# A0A0K8R8L2 (Hipothetical protein), Ixodes ricinus

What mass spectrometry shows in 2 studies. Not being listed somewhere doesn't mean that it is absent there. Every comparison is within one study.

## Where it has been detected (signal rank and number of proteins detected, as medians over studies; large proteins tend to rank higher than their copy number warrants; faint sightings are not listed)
- midgut: #720 of 1100 (1 study)

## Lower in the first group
- two days of feeding vs unfed [midgut of Ixodes ricinus nymphs]: quantified only in unfed (n=3)
- fully fed vs unfed [midgut of Ixodes ricinus nymphs]: quantified only in unfed (n=3)
- 3 days of feeding vs unfed [midgut of adult female Ixodes ricinus ticks]: quantified only in Unfed (n=3)